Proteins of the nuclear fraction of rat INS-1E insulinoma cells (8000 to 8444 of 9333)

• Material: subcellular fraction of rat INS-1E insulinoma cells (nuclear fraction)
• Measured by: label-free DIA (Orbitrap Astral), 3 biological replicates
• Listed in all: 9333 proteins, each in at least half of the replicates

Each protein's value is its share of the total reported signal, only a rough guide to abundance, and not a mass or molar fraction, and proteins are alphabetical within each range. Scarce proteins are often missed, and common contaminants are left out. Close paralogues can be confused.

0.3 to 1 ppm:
Alpha-1-macroglobulin (A1m); TatD DNase domain containing 3 (AABR07022144.1); ATP-binding cassette sub-family C member 5 (Abcc5); Monoacylglycerol lipase ABHD2 (Abhd2); Tyrosine-protein kinase (Abl2); Coiled-coil domain-containing protein 72 (AC139642.2); Acyl-coenzyme A synthetase ACSM3, mitochondrial (Acsm3); Propionate--CoA ligase (Acss2); Adhesion G protein-coupled receptor B1 (Adgrb1); Ferroptosis suppressor protein 1 (Aifm2); A-kinase anchor protein 7 isoforms delta and gamma (Akap7); Aldo-keto reductase family 1, member C12 (Akr1c12); aldehyde dehydrogenase (NAD(+)) (Aldh2); UDP-N-acetylglucosamine transferase subunit ALG14 (Alg14); Alpha-ketoglutarate-dependent dioxygenase alkB homolog 3 (Alkbh3); tRNA (carboxymethyluridine(34)-5-O)-methyltransferase (Alkbh8); APC membrane recruitment protein 2 (Amer2); Anaphase-promoting complex subunit 10 (Anapc10); Ankyrin repeat and MYND domain-containing protein 2 (Ankmy2); Adenine nucleotide translocase lysine methyltransferase (Antkmt); Adaptor related protein complex 5 subunit zeta 1 (Ap5z1); Amyloid beta precursor protein binding family B member 2 (Apbb2).
Rho GTPase-activating protein 19 (Arhgap19); Rho GTPase activating protein 8 (Arhgap8); Rho guanine nucleotide exchange factor 2 (Arhgef2); Arkadia (RNF111) N-terminal like PKA signaling regulator 2N (Ark2n); ADP-ribosylation factor like GTPase 13B (Arl13b); ADP-ribosylation factor-like protein 5A (Arl5a); Aryl hydrocarbon receptor nuclear translocator (Arnt); Beta-arrestin-1 (Arrb1); Arylsulfatase A (Arsa); Arylsulfatase K (Arsk); Protein ARV (Arv1); Ankyrin repeat and SOCS box-containing 13 (Asb13); Ankyrin repeat and SOCS box-containing 3 (Asb3); Ubiquitin-like protein ATG12 (Atg12); Cysteine protease (Atg4c); ATR interacting protein (Atrip); Ataxin-7-like protein 3 (Atxn7l3); Bridging integrator 3 (Bin3); Biogenesis of lysosomal organelles complex 1 subunit 4 (Bloc1s4); Bromodomain containing 10 (Brd10); B box and SPRY domain-containing protein (Bspry); Small acidic protein (C1h11orf58).
Similar to human chromosome 1 open reading frame 122 (C5h1orf122); Similar to human chromosome 1 open reading frame 216 (C5h1orf216); Calcium channel flower homolog (Cacfd1); Calcium/calmodulin-dependent protein kinase kinase 2 (Camkk2); Caprin family member 2 (Caprin2); Calcyphosine-like (Capsl); Caskin-1 (Caskin1); Coiled-coil domain containing 138 (Ccdc138); Centrosomal protein CCDC61 (Ccdc61); Coiled-coil domain containing 66 (Ccdc66); CD320 antigen (Cd320); Translation initiation factor eIF2 assembly protein (Cdc123); Cyclin-dependent kinase 20 (Cdk20); Cyclin-dependent kinase inhibitor 1B (Cdkn1b); Cadherin EGF LAG seven-pass G-type receptor 3 (Celsr3); Centrosomal protein of 83 kDa (Cep83); Cilia- and flagella-associated protein 97 (Cfap97); Coiled-coil-helix-coiled-coil-helix domain-containing protein 7 (Chchd7); Muscarinic acetylcholine receptor M3 (Chrm3); Hexosyltransferase (Chsy1); Cytosolic iron-sulfur assembly component 2A (Ciao2a); Cyclin-dependent kinases regulatory subunit (Cks2).
Claudin-12 (Cldn12); COP9 signalosome complex subunit 8 (Cops8); Coatomer subunit zeta (Copz2); Coenzyme Q-binding protein COQ10 homolog B, mitochondrial (Coq10a); Cyclic AMP-responsive element-binding protein 3-like protein 2 (Creb3l2); cAMP-responsive element modulator (Crem); Cysteine-rich PDZ-binding protein (Cript); cardiolipin synthase (CMP-forming) (Crls1); Beta-crystallin B3 (Crybb3); Dipeptidyl peptidase 1 (Ctsc); Cathepsin O (Ctso); Homeobox protein cut-like (Cux2); RGD1565685 protein (Cxhxorf38); Neuferricin (Cyb5d2); Cytochrome P450, family 4, subfamily f, polypeptide 39 (Cyp4f17); DDB1 and CUL4 associated factor 15 (Dcaf15); Discoidin, CUB and LCCL domain containing 1 (Dcbld1); DCN1-like protein (Dcun1d2); DEAD/H-box helicase 11 (Ddx11); DENN domain containing 1B (Dennd1b); DIRAS family GTPase 2 (Diras2); DnaJ heat shock protein family (Hsp40) member C18 (Dnajc18).
Docking protein 1 (Dok1); DNA damage-regulated autophagy modulator protein 2 (Dram2); dTMP kinase (Dtymk); Dual specificity tyrosine-phosphorylation-regulated kinase 2 (Dyrk2); E74 like ETS transcription factor 2 (Elf2); Elongation factor for RNA polymerase II 2 (Ell2); Elongation of very long chain fatty acids protein 4 (Elovl4); Enolase-phosphatase E1 (Enoph1); Friend virus susceptibility 1 (ENSRNOG00000064080); WD repeat domain 25 (ENSRNOG00000066526); MIER family member 2 (ENSRNOG00000070264); Endothelium and lymphocyte associated ASCH domain 2 (Eola2); histone acetyltransferase (Ep300); Zinc finger protein 691 (Ermap); Extended synaptotagmin-3 (Esyt3); ETS variant transcription factor 3 (Etv3); Family with sequence similarity 110, member A (Fam110a); Fanconi anemia group C protein homolog (Fancc); FA complementation group E (Fance); F-box and leucine-rich repeat protein 18 (Fbxl18); F-box/WD repeat-containing protein 7 (Fbxw7); F-BAR and double SH3 domains protein 1 (Fchsd1).
Free fatty acid receptor 3 (Ffar3); FHF complex subunit HOOK interacting protein 2B (Fhip2b); Four and a half LIM domains protein 1 (Fhl1); Protein adenylyltransferase FICD (Ficd); FK506-binding protein-like (Fkbpl); Ribitol-5-phosphate transferase (Fktn); Protein farnesyltransferase subunit beta (Fntb); Fibroblast growth factor receptor substrate 3 (Frs3); Putative tRNA (cytidine(32)/guanosine(34)-2'-O)-methyltransferase (Ftsj1); GRB2-associated binding protein 2 (Gab2); Gamma-aminobutyric acid type B receptor subunit 1 (Gabbr1); N-acetylgalactosamine kinase (Galk2); Glutamate--cysteine ligase regulatory subunit (Gclm); GTP-binding protein (Gem); gamma-glutamylcyclotransferase (Ggct); PDZ domain-containing protein GIPC2 (Gipc2); Glucocorticoid-induced transcript 1 protein (Glcci1); Ganglioside GM2 activator (Gm2a); Glia maturation factor, gamma (Gmfg); Mannose-1-phosphate guanylyltransferase regulatory subunit alpha (Gmppa); Guanine nucleotide-binding protein subunit gamma (Gng2); GC-rich promoter binding protein 1-like 2 (Gpbp1l2).
Glutamate receptor 2 (Gria2); Glutamate receptor ionotropic, kainate 3 (Grik3); Glutamate receptor ionotropic, kainate 5 (Grik5); Glutamate receptor ionotropic, NMDA 1 (Grin1); Glutathione S-transferase theta-2 (Gstt2); 5-taurinomethyluridine-[tRNA] synthase subunit GTPB3, mitochondrial (Gtpbp3); G-2 and S-phase expressed 1 (Gtse1); Glycogen [starch] synthase, muscle (Gys1); Potassium/sodium hyperpolarization-activated cyclic nucleotide-gated channel 2 (Hcn2); DNA helicase B (Helb); Hexosaminidase D (Hexd); Protein HGH1 homolog (Hgh1); Heterogeneous nuclear ribonucleoprotein A1 (Hnrnpa1-ps20); 15-hydroxyprostaglandin dehydrogenase [NAD(+)] (Hpgd); HPS1, biogenesis of lysosomal organelles complex 3 subunit 1 (Hps1); Iron-sulfur cluster co-chaperone protein HscB (Hscb); HSPB1-associated protein 1 (Hspbap1); Hyaluronidase (Hyal2); Intercellular adhesion molecule 5 (Icam5); Intraflagellar transport 20 (Ift20); Intraflagellar transport protein 22 homolog (Ift22); Intraflagellar transport protein 46 homolog (Ift46).
Type II inositol 1,4,5-trisphosphate 5-phosphatase (Inpp5b); Intracisternal A particle-promoted polypeptide (Ipp); Integrin subunit alpha 5 (Itga5); Integrin beta-1-binding protein 1 (Itgb1bp1); Tyrosine-protein kinase JAK2 (Jak2); Junctional adhesion molecule C (Jam3); Transcription factor JunB (Junb); Transcription factor JunD (Jund); Histone acetyltransferase (Kat2b); Katanin p60 ATPase-containing subunit A1 (Katna1); A-type voltage-gated potassium channel KCND2 (Kcnd2); Inward rectifier potassium channel 2 (Kcnj2); Calcium-activated potassium channel subunit alpha-1 (Kcnma1); Potassium channel tetramerization domain containing 15 (Kctd15); KIAA0586 homolog (Kiaa0586); Kirre like nephrin family adhesion molecule 3 (Kirrel3); Kinesin light chain 3 (Klc3); Kelch domain-containing protein 3 (Klhdc3); Kelch-like family member 14 (Klhl14); Kelch-like family member 18 (Klhl18); Kelch-like protein 20 (Klhl20); Kelch-like family member 5 (Klhl5).
Lysine methyltransferase 2E (Kmt2e); Kinase non-catalytic C-lobe domain-containing protein 1 (Kndc1); KRAB-A domain containing 1 (Krba1); Leucine carboxyl methyltransferase 1 (Lcmt1); Leptin receptor gene-related protein (Leprot); LHFPL tetraspan subfamily member 4 protein (Lhfpl4); LIM domain containing 2 (Limd2); LIM domain kinase 2 (Limk2); Leucine rich repeat and Ig domain containing 3 (Lingo3); Uncharacterized protein (LOC102555644); Spindlin-1-like (LOC120097510); phosphatidate phosphatase (Lpin2); Leucine-rich repeat-containing protein 14 (Lrrc14); Ly-6/neurotoxin-like protein 1 (Lynx1); LYR motif-containing protein 1 (Lyrm1); LYR motif-containing protein 2 (Lyrm2); LysM and putative peptidoglycan-binding domain-containing protein 1 (Lysmd1); LysM and putative peptidoglycan-binding domain-containing protein 3 (Lysmd3); LysM and putative peptidoglycan-binding domain-containing protein 4 (Lysmd4); Core histone macro-H2A (Macroh2a2); MAF bZIP transcription factor F (Maff); Paracaspase (Malt1).
Alpha-mannosidase 2C1 (Man2c1); Glycoprotein endo-alpha-1,2-mannosidase (Manea); mitogen-activated protein kinase kinase (Map2k3); Mitogen-activated protein kinase kinase kinase 1 (Map3k1); Mitogen-activated protein kinase kinase kinase 10 (Map3k10); E3 ubiquitin-protein ligase MARCHF7 (Marchf7); MARCKS-related protein (Marcksl1); Mediator of RNA polymerase II transcription subunit 13 (Med13l); Mediator of RNA polymerase II transcription subunit 21 (Med21); tRNA (guanine-N(7)-)-methyltransferase (Mettl1); Mex-3 RNA binding family member C (Mex3c); Beta-1,4-mannosyl-glycoprotein 4-beta-N-acetylglucosaminyltransferase (Mgat3); Midnolin (Midn); MIT domain-containing protein 1 (Mitd1); Meiotic nuclear division protein 1 homolog (Mnd1); Methionyl-tRNA formyltransferase, mitochondrial (Mtfmt); Myotubularin related protein 14 (Mtmr14); Myeloid differentiation primary response protein MyD88 (Myd88); NEDD4 binding protein 2 (N4bp2); N(alpha)-acetyltransferase 38, NatC auxiliary subunit (Naa38); F-box only protein 50 (Nccrp1); Nuclear factor of activated T-cells 5 (Nfat5).
Nuclear factor NF-kappa-B p100 subunit (Nfkb2); NHS-like protein 2 (Nhsl2); NELL2-interacting cell ontogeny regulator 1 (Nicol1); Nicotinamide-nucleotide adenylyltransferase (Nmnat3); NAD(P)H dehydrogenase [quinone] 1 (Nqo1); NMDA receptor synaptonuclear signaling and neuronal migration factor (Nsmf); Diphosphoinositol polyphosphate phosphohydrolase 1 (Nudt3); Nudix hydrolase 8 (Nudt8); O-acyl-ADP-ribose deacylase 1 (Oard1); Olfactomedin-like protein 1 (Olfml1); tRNA N6-adenosine threonylcarbamoyltransferase (Osgep); Oxytocin receptor (Oxtr); Putative monooxygenase p33MONOX (P33monox); procollagen-proline 3-dioxygenase (P3h3); Protein kinase C and casein kinase substrate in neurons protein 1 (Pacsin1); Platelet-activating factor acetylhydrolase IB subunit alpha1 (Pafah1b3); Polyadenylate-binding protein-interacting protein 2 (Paip2); Progestin and adipoQ receptor family member 4 (Paqr4); Poly [ADP-ribose] polymerase (Parp14); Pro-apoptotic WT1 regulator (Pawr); PDZ binding kinase (Pbk); Protocadherin beta 10 (Pcdhb10).
Calmodulin regulator protein PCP4 (Pcp4); Platelet-derived growth factor subunit A (Pdgfa); All trans-polyprenyl-diphosphate synthase PDSS1 (Pdss1); E3 ubiquitin-protein ligase PDZRN3 (Pdzrn3); Peroxisome biogenesis factor 10 (Pex10); Peroxisome biogenesis factor 2 (Pex2); Post-GPI attachment to proteins factor 3 (Pgap3); Peptidase inhibitor 15 (Pi15); E3 SUMO-protein ligase PIAS3 (Pias3); Phosphatidylinositol glycan anchor biosynthesis, class H (Pigh); N-acetylglucosaminyl-phosphatidylinositol de-N-acetylase (Pigl); Phosphatidylinositol 3-kinase regulatory subunit beta (Pik3r2); Membrane-associated tyrosine- and threonine-specific cdc2-inhibitory kinase (Pkmyt1); protein kinase C (Pkn3); Lysosomal phospholipase A and acyltransferase (Pla2g15); Platelet-activating factor acetylhydrolase (Pla2g7); Pleckstrin homology domain containing A2 (Plekha2); Pleckstrin homology domain-containing family D member 1 (Plekhd1); Pleckstrin homology domain-containing family M member 2 (Plekhm2); Perilipin (Plin2); Phospholipid phosphatase related 2 (Plppr2); Phospholipid phosphatase-related protein type 3 (Plppr3).
Plexin-A3 (Plxna3); PMS1 homolog 2, mismatch repair system component (Pms2); PNKD metallo-beta-lactamase domain containing (Pnkd); POC1 centriolar protein homolog A (Poc1a); Podocalyxin-like 2 (Podxl2); Serine/threonine-protein phosphatase 2A 55 kDa regulatory subunit B beta isoform (Ppp2r2b); Protein kinase AMP-activated non-catalytic subunit beta 2 (Prkab2); Serine/threonine-protein kinase D2 (Prkd2); Protein arginine methyltransferase 9 (Prmt9); Proline rich 11 (Prr11); Proline rich 36 (Prr36); Proline-rich protein 5 (Prr5); Proteasome subunit beta type-10 (Psmb10); Proteasome subunit beta type-8 (Psmb8); Proteasome subunit beta (Psmb9); Proline/serine-rich coiled-coil protein 1 (Psrc1); Phosphatidylserine synthase 2 (Ptdss2); PWWP domain containing 2B (Pwwp2b); LINE-1 retrotransposable element ORF1 protein (Q6TXF0); small monomeric GTPase (Rab33a); Ras-related protein Rab-8B (Rab8b); Rab GTPase-binding effector protein 2 (Rabep2).
Geranylgeranyl transferase type-2 subunit alpha (Rabggta); Cell cycle checkpoint protein RAD1 (Rad1); Ral guanine nucleotide dissociation stimulator like 2 (Ralgdsl2); Ral GEF with PH domain and SH3 binding motif 2 (Ralgps2); Ras association domain-containing protein 3 (Rassf3); Retinoblastoma-like protein 2 (Rbl2); RNA-binding protein 41 (Rbm41); Retinol-binding protein 1 (Rbp1); Receptor expression-enhancing protein (Reep2); REL proto-oncogene, NF-kB subunit (Rel); Beta-1,3-N-acetylglucosaminyltransferase (Rfng); Regulatory factor X-associated ankyrin-containing protein (Rfxank); Regulator of G-protein signaling 17 (Rgs17); Regulator of G-protein signaling 3 (Rgs3); Regulator of G-protein signaling 9 (Rgs9); Rhomboid-related protein 4 (Rhbdd1); Rhomboid domain-containing protein 3 (Rhbdd3); Rho-related BTB domain containing 2 (Rhobtb2); Ras homolog family member F, filopodia associated (Rhof); RIC3 acetylcholine receptor chaperone (Ric3); Receptor-interacting serine/threonine-protein kinase 2 (Ripk2); RHO family interacting cell polarization regulator 1 (Ripor1).
RNA ligase 1 (Rlig1); RecQ-mediated genome instability protein 1 (Rmi1); Ribonuclease H2 subunit B (Rnaseh2b); E3 ubiquitin-protein ligase RNF10 (Rnf10); E3 ubiquitin-protein ligase RNF139 (Rnf139); E3 ubiquitin-protein ligase RNF5 (Rnf5); RAR-related orphan receptor C (Rorc); RNA polymerase II subunit B1 CTD phosphatase Rpap2 (Rpap2); Ribosomal protein S6 kinase (Rps6ka6); Ribosomal protein S6 kinase beta-1 (Rps6kb1); RRN3 homolog, RNA polymerase I transcription factor (Rrn3); Ig-like domain-containing protein (RT1-CE5); Ribitol xylosyltransferase 1 (Rxylt1); Serum amyloid A-like 1 (Saal1); Deoxynucleoside triphosphate triphosphohydrolase SAMHD1 (Samhd1); SAM and SH3 domain containing 1 (Sash1); SAYSVFN motif domain containing 1 (Saysd1); Sodium channel and clathrin linker 1 (Sclt1); Syndecan-2 (Sdc2); Succinate dehydrogenase assembly factor 1, mitochondrial (Sdhaf1); Selenoprotein K (Selenok); Semaphorin 4A (Sema4a).
Sentrin-specific protease 6 (Senp6); Histone-lysine N-methyltransferase SETDB2 (Setdb2); Vesicle transport protein SFT2B (Sft2d2); SH3-containing GRB2-like protein 3-interacting protein 1 (Sgip1); Serine/threonine-protein kinase Sgk3 (Sgk3); SH2 domain containing 5 (Sh2d5); SH2 domain containing adaptor protein B (Shb); Shisa family member 7 (Shisa7); SUMO-interacting motif-containing protein 1 (Simc1); Sialin (Slc17a5); Solute carrier family 22 member 23 (Slc22a23); Mitochondrial 2-oxodicarboxylate carrier (Slc25a21); Solute carrier family 25 member 28 (Slc25a28); Proton myo-inositol cotransporter (Slc2a13); Vesicular inhibitory amino acid transporter (Slc32a1); Zinc transporter ZIP9 (Slc39a9); Choline transporter-like protein (Slc44a2); Choline transporter-like protein 3 (Slc44a3); Choline transporter-like protein 4 (Slc44a4); Proton-associated sugar transporter A (Slc45a1); Solute carrier organic anion transporter family member 4A1 (Slco4a1); Small integral membrane protein 7 (Smim7).
Small nuclear RNA activating complex, polypeptide 1 (Snapc1); Sorting nexin 7 (Snx7); Spermatogenesis associated 2-like (Spata2L); Signal peptide peptidase-like 2B (Sppl2b); Signal peptide peptidase like 3 (Sppl3); Sprouty-related protein with EVH-1 domain 1 (Spred1); Sprouty-related, EVH1 domain-containing protein 2 (Spred2); Serum response factor (Srf); Protein phosphatase Slingshot homolog 3 (Ssh3); Alpha-2,8-sialyltransferase 8B (St8sia2); Serine/threonine-protein kinase 32B (Stk32b); Stomatin (Stom); Striatin interacting protein 2 (Strip2); Syntaxin-1B (Stx1b); Extracellular sulfatase (Sulf2); Synapse defective Rho GTPase homolog 2 (Syde2); Tyrosine-protein kinase SYK (Syk); Synaptotagmin-2 (Syt2); Synaptotagmin-like protein 5 (Sytl5); TATA box-binding protein-associated factor RNA polymerase I subunit D (Taf1d); Taspase 1 (Tasp1); TBC1 domain family, member 2B (Tbc1d2b).
TBC1 domain family member 9 (Tbc1d9); Tubulin-specific chaperone cofactor E-like protein (Tbcel); Transcription elongation factor A protein 2 (Tcea2); Transcription elongation factor A N-terminal and central domain-containing protein 2 (Tceanc2); Tectonin beta-propeller repeat containing 2 (Tecpr2); Tubulin epsilon and delta complex 2 (Tedc2); Teneurin-4 (Tenm4); Dual specificity testis-specific protein kinase 1 (Tesk1); Methylcytosine dioxygenase TET (Tet2); THAP domain-containing protein 1 (Thap1); Thyroid hormone receptor alpha (Thra); TM2 domain-containing protein 2 (Tm2d2); Transmembrane 6 superfamily member 2 (Tm6sf2); Transmembrane protein 117 (Tmem117); Tmem129 protein (Tmem129); Transmembrane protein 185A (Tmem185a); Transmembrane protein 252 (Tmem252); Transmembrane protein 44 (Tmem44); Transmembrane and ubiquitin-like domain-containing protein 2 (Tmub2); Trophoblast glycoprotein (Tpbg); TNF receptor-associated factor (Traf5); Translocation associated membrane protein 2 (Tram2).
tRNA (guanine(37)-N1)-methyltransferase (Trmt5); Transient receptor potential cation channel, subfamily C, member 4 (Trpc4); Transient receptor potential cation channel subfamily V member 1 (Trpv1); Tetraspanin (Tspan33); Tetraspanin-4 (Tspan4); TSPO associated protein 1 (Tspoap1); Tetratricopeptide repeat protein 28 (Ttc28); Tetratricopeptide repeat domain 39C (Ttc39c); TELO2-interacting protein 2 (Tti2); Ttk protein kinase (Ttk); Tubulin tyrosine ligase like 7 (Ttll7); Tubulin gamma chain (Tubg2); Tubby-like protein (Tulp3); Ceramide glucosyltransferase (Ugcg); Uracil-DNA glycosylase (Ung); Ubiquitin specific peptidase like 1 (Uspl1); Vitamin D3 receptor (Vdr); Vestigial like 4 (Drosophila) (Vgll4); von Willebrand factor A domain-containing protein 5A (Vwa5a); WASH complex subunit 2C (Washc2c); Protein Wnt-5a (Wnt5a); XIAP associated factor 1 (Xaf1).
Zinc finger and BTB domain-containing protein 14 (Zbtb14); Zinc finger and BTB domain-containing protein 17 (Zbtb17); Zinc finger and BTB domain containing 49 (Zbtb49); Zinc finger and BTB domain containing 6 (Zbtb6); Zinc finger and BTB domain-containing protein 7B (Zbtb7b); Zinc finger and BTB domain-containing protein 8A (Zbtb8a); Zinc finger CCHC domain-containing protein 2 (Zcchc2); Probable palmitoyltransferase ZDHHC24 (Zdhhc24); Zinc finger homeobox 2 (Zfhx2); Zinc finger protein 160 (Zfp160); Zinc finger protein 267 (Zfp267); Zinc finger protein 280B (Zfp280b); Zinc finger protein 316 (Zfp316); Zinc finger protein 521 (Zfp521); Zinc finger protein 534 like 2 (Zfp534l2); Zinc finger protein 566 (Zfp566); Zinc finger protein 597 (Zfp597); Zinc finger protein, multitype 1 (Zfpm1); Zinc finger TRAF-type-containing protein 1 (Zftraf1); Zinc finger FYVE domain-containing protein 21 (Zfyve21); Zinc finger FYVE domain-containing protein 26 (Zfyve26); Zinc finger protein 18 (Znf18).
Zinc finger protein 454 (Znf354b); Zinc finger protein 367 (Znf367); Zinc finger protein 667 (Znf667); Zinc finger protein ZPR1 (Zpr1); Zyxin (Zyx).